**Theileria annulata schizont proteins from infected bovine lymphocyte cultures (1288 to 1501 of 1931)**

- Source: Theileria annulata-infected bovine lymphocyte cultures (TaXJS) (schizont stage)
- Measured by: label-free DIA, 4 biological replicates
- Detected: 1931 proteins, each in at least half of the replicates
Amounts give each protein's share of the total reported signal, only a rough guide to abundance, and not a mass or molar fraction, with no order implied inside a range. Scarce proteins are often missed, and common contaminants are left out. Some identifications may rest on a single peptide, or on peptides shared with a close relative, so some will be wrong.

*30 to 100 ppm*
- LSM8 (U6 snRNA-associated Sm-like protein LSm8)
- TA02780 (Uncharacterized protein)
- TA03080 (MIF4G domain-containing protein)
- TA03125 (Tash1-like protein, putative)
- TA03220 (Integral membrane protein)
- TA03330 (DNA polymerase)
- TA03335 (DNA polymerase alpha catalytic subunit N-terminal domain-containing protein)
- TA03415 (60S ribosomal protein L24/L30, putative)
- TA03895 (Casein kinase, putative)
- TA03960 (Uncharacterized protein)
- TA04200 (Cation-transporting ATPase, putative)
- TA04265 (3-5 exonuclease, putative)
- TA04335 (Gaa1-like, GPI transamidase component)
- TA04620 (Transcription factor TFIIIB component B Myb domain-containing protein)
- TA04625 (Tetratricopeptide SHNi-TPR domain-containing protein)
- TA05115 (NADH dehydrogenase, putative)
- TA05575 (Theileria-specific sub-telomeric protein, SVSP family)
- TA05940 (Uncharacterized protein)
- TA05975 (Uncharacterized protein)
- TA06125 (Uncharacterized protein)
- TA06850 (AP complex subunit sigma)
- TA07420 (p36 (Toxoplasma gondii) homologue, putative)
- TA07685 (Uncharacterized protein)
- TA07950 (FPL domain-containing protein)
- TA08030 (Microfibrillar-associated protein, putative)
- TA08225 (NOT2 / NOT3 / NOT5 family, putative)
- TA08425 (104 kDa microneme/rhoptry antigen)
- TA08625 (RNA polymerases I and III subunit (RPC19 homologue), putative)
- TA08735 (Kri1-like C-terminal domain-containing protein)
- TA08765 (AMP-dependent synthetase/ligase domain-containing protein)
- TA08895 (DNA-directed RNA polymerase subunit)
- TA08945 (RNA binding protein, putative)
- TA09085 (Trafficking protein particle complex subunit)
- TA09250 (Uncharacterized protein)
- TA10125 (WD domain, G-beta repeat)
- TA10320 (RNA recognition motif. (A.k.a. RRM, RBD, or RNP domain)/RNA recognition motif (A.k.a. RRM, RBD, or RNP domain), putative)
- TA10550 (EF-hand domain-containing protein)
- TA10565 (RING-type domain-containing protein)
- TA10790 (Replication factor C, putative)
- TA10845 (Double-strand break repair protein, putative)
- TA10895 (Nucleolar protein,Nop52)
- TA11250 (non-specific serine/threonine protein kinase)
- TA11825 (Ubiquinone biosynthesis O-methyltransferase, mitochondrial)
- TA11860 (Transcription initiation factor tfiib, putative)
- TA11970 (G10 protein, putative)
- TA12145 (RNA cytidine acetyltransferase)
- TA12645 (Ubiquitin carboxy-terminal hydrolase, putative)
- TA12715 (Protein pelota homolog)
- TA12920 ((Subtelomeric) ABC-transporter protein family member, putative)
- TA13000 (Activator of Hsp90 ATPase AHSA1-like N-terminal domain-containing protein)
- TA13085 (Uncharacterized protein)
- TA13100 (Signal recognition particle receptor alpha subunit, putative)
- TA13210 (V-type proton ATPase subunit F)
- TA13270 (Ubiquinol-cytochrome c chaperone domain-containing protein)
- TA13310 (Cell differentiation protein (RCD1 homologue), putative)
- TA13465 (Glycylpeptide N-tetradecanoyltransferase)
- TA13470 (Vacuolar ATP synthase subunit d, putative)
- TA13560 (Centromere/microtubule binding protein, putative)
- TA13575 (Aaa family ATPase, putative)
- TA14015 (Uncharacterized protein)
- TA14080 (Uncharacterized protein)
- TA14295 (J domain-containing protein)
- TA14625 (Calcium-dependent protein kinase, putative)
- TA14680 (Uncharacterized protein)
- TA14715 (SfiI-subtelomeric related protein family member)
- TA14775 (glycerol kinase)
- TA15555 (Uncharacterized protein)
- TA15635 (Uncharacterized protein)
- TA15710 (Uncharacterized protein)
- TA16020 (Uncharacterized protein)
- TA16160 (Hexose transporter (HT1 homologue), putative)
- TA16460 (Metalloprotease/cell division cycle protein (FtsH homologue), putative)
- TA16780 (Alanine--tRNA ligase)
- TA16915 (U3 small nucleolar RNA-associated protein 15 C-terminal domain-containing protein)
- TA17680 (Ubiquitin carboxyl-terminal hydrolase, putative)
- TA17980 (U6 snrna-associated sm-like protein, putative)
- TA18165 (Uncharacterized protein)
- TA18610 (Cold shock protein, putative)
- TA19005 (Conserved Theileria-specific sub-telomeric protein, SVSP family)
- TA19040 (Uncharacterized protein)
- TA19090 (ATP-dependent RNA helicase)
- TA19145 (Uncharacterized protein)
- TA19305 (DNA mismatch repair protein)
- TA19455 (Protein BCP1)
- TA19460 (Protein kinase domain-containing protein)
- TA20285 (Uncharacterized protein)
- TA20300 (Uncharacterized protein)
- TA20960 (DNA polymerase i, putative)
- TA21185 (Uncharacterized protein)
- TAT_000011300 (Uncharacterized protein)
- TAT_000012500 (Protein phosphatase 2c, putative)
- TAT_000014000 (Uncharacterized protein)
- TAT_000015500 (Membrane fusion protein Use1, putative)
- TAT_000016200 (ATP-dependent RNA helicase-related protein, putative)
- TAT_000020200 (Small ribosomal subunit protein mS29)
- TAT_000020300 (Serine-threonine protein kinase, putative)
- TAT_000022200 (proline--tRNA ligase)
- TAT_000023000 (Integral membrane protein)
- TAT_000023500 (CTLH/CRA C-terminal to LisH motif domain containing protein, putative)
- TAT_000025700 (Uncharacterized protein)
- TAT_000032400 (MORN repeat, putative)
- TAT_000033100 (SET domain containing protein, putative)
- TAT_000036700 (Poly(A) RNA polymerase mitochondrial-like central palm domain-containing protein)
- TAT_000037200 (Trafficking protein particle complex subunit)
- TAT_000038300 (Zinc-finger protein zpr1, putative)
- TAT_000038700 (Inhibitor of growth proteins N-terminal histone-binding, putative)
- TAT_000040400 (RNA methyltransferase, putative)
- TAT_000043700 (Uncharacterized protein)
- TAT_000046700 (Uncharacterized protein)
- TAT_000052200 (Ankyrin repeat protein, putative)
- TAT_000059000 (Uncharacterized protein)
- TAT_000062600 (Elongation factor (Prokaryotic EFP homologue), putative)
- TAT_000065000 (GRAM domain containing protein)
- TAT_000065600 (histone acetyltransferase)
- TAT_000069000 (Casein kinase substrate phosphoprotein PP28, putative)
- TAT_000072400 (E2 ubiquitin-conjugating enzyme)
- TAT_000074700 (Uncharacterized protein)
- TAT_000078700 (SfiI-subtelomeric related protein family member)
- TAT_000080200 (DNA-directed RNA polymerase subunit)
- TAT_000083300 (Syntaxin 6, N-terminal, putative)
- TAT_000083900 (Translation initiation factor IF-3, N-terminal domain/Translation initiation factor IF-3, C-terminal domain containing protein, putative)
- TAT_000087600 (Casein kinase II subunit beta)
- TAT_000090000 (Exosome complex exonuclease (Rrp46 homologue), putative)
- TAT_000095700 (ATP synthase F0 subunit 6)
- TAT_000099000 (Uncharacterized protein)
- TAT_000100700 (Actin, putative)
- TAT_000107700 (Haloacid dehalogenase-like family hydrolase, putative)
- TAT_000113400 (Ubiquitin-related chaperonin, putative)
- TAT_000113600 (AP2 domain containing protein, putative)
- TAT_000113700 (Protein tyrosine phosphatase, putative)
- TAT_000117300 (SfiI-subtelomeric related protein family member, putative)
- TAT_000118100 (L-lactate dehydrogenase)
- TAT_000118900 (Pre-mRNA splicing factor, putative)
- TAT_000123300 ((Subtelomeric) ABC-transporter protein family member, putative)
- TAT_000126400 (Flap endonuclease 1)
- TAT_000127900 (Secreted protein)
- TAT_000131700 (ELMO/CED-12 family, putative)
- TAT_000132300 (Uncharacterized protein)
- TAT_000134300 (Ubiquitin carboxyl-terminal hydrolase, putative)
- TAT_000140700 (DNA-directed RNA polymerases I and III, 40 kDa polypeptide, putative)
- TAT_000141100 (Lipoprotein)
- TAT_000142400 (Uncharacterized protein)
- TAT_000142800 (Dolichol-phosphate mannosyltransferase subunit 1)
- TAT_000144200 (glycerol kinase)
- TAT_000144800 (Unspecified product)
- TAT_000146800 (Breast carcinoma amplified sequence 2 (BCAS2), putative)
- TAT_000147000 (Uncharacterized protein)
- TAT_000148100 (PUM-HD domain-containing protein)
- TAT_000154600 (DUF6827 domain-containing protein)
- TAT_000170700 (Hsp70 nucleotide exchange factor fes1)
- TAT_000173000 (Purine nucleoside phosphorylase, putative)
- TAT_000177100 (TLC domain containing protein, putative)
- TAT_000182600 (Ribosome biogenesis protein NOP53)
- TAT_000187200 (Chaperone protein DnaJ, putative)
- TAT_000190800 (RNA binding protein, putative)
- TAT_000195000 (DnaJ protein, putative)
- TAT_000197800 (Bromodomain protein, putative)
- TAT_000204900 (Structural maintenance of chromosomes protein)
- TAT_000205600 (Ubiquitin carboxyl-terminal hydrolase, putative)
- TAT_000205800 (HPC2 and ubinuclein domain containing protein, putative)
- TAT_000209600 (Uncharacterized protein)
- TAT_000210800 (Glycylpeptide N-tetradecanoyltransferase)
- TAT_000213100 (BRCT domain-containing protein)
- TAT_000216800 (Theileria-specific sub-telomeric protein, SVSP family, putative)
- TAT_000218000 (AFG1-like ATPase, putative)
- TAT_000218400 (Uncharacterized protein)
- TAT_000224300 (Splicing factor YJU2)
- TAT_000228900 (AAA domain containing protein, putative)
- TAT_000235900 (Inosine-5-monophosphate dehydrogenase)
- TAT_000239200 (GPN-loop GTPase 3)
- TAT_000257500 (AP2 domain containing protein)
- TAT_000265000 (RAP domain-containing protein)
- TAT_000269300 (Uncharacterized protein)
- TAT_000271200 (Cobalamin synthesis protein, putative)
- TAT_000273800 (Uncharacterized protein)
- TAT_000276500 (DnaJ-like protein C11 C-terminal domain-containing protein)
- TAT_000278500 (RNA-binding protein, putative)
- TAT_000284200 (Rab GDP dissociation inhibitor)
- TAT_000286000 (Probable cytosolic iron-sulfur protein assembly protein CIAO1 homolog)
- TAT_000290300 (Patatin-like phospholipase, putative)
- TAT_000291300 (OST-HTH Associated domain containing protein, putative)
- TAT_000292700 (Elongation factor G, mitochondrial)
- TAT_000292800 (Uncharacterized protein)
- TAT_000292900 (G patch domain-containing protein)
- TAT_000295800 (GPI anchor transamidase, putative)
- TAT_000296500 (Ran-interacting Mog1 protein, putative)
- TAT_000298100 (Theileria-specific sub-telomeric protein, SVSP family, putative)
- TAT_000300000 (60S ribosomal protein l7-a, putative)
- TAT_000303600 (Transmembrane protein)
- TAT_000307400 (WD domain, G-beta repeat)
- TAT_000309400 (Uncharacterized protein)
- TAT_000310000 (Uncharacterized protein)
- TAT_000312800 (Uncharacterized protein)
- TAT_000317000 (WD domain, G-beta repeat)
- TAT_000323000 (Uncharacterized protein)
- TAT_000323300 (Protein phosphatase regulator subunit, putative)
- TAT_000324800 (RNA pol II accessory factor, Cdc73 family, putative)
- TAT_000325900 (FACT complex subunit)
- TAT_000327100 (Pre-mRNA-splicing factor SLU7)
- TAT_000328300 (Uncharacterized protein)
- TAT_000329700 (Uncharacterized protein)
- TAT_000330600 (DEAD-family helicase, putative)
- TAT_000331300 (Uncharacterized protein)
- TAT_000337200 (YL1 nuclear protein/YL1 nuclear protein C-terminal domain containing protein, putative)
- TAT_000344600 (SANT domain-containing protein)
- TAT_000345800 (Uncharacterized protein)
- TAT_000348500 (BTB/POZ domain containing protein, putative)
- TAT_000352300 (Proteasome activator Blm10 mid region domain-containing protein)
- TAT_000356900 (Uncharacterized protein)
- TAT_000360600 (Centrosome protein (Centrin), putative)
- TAT_000363200 (Cyctochrome C, putative)
- TAT_000373900 (ATP-dependent RNA helicase)
- TAT_000378500 (SfiI-subtelomeric related protein family member)
- TAV_000160700 (CNNM transmembrane domain-containing protein)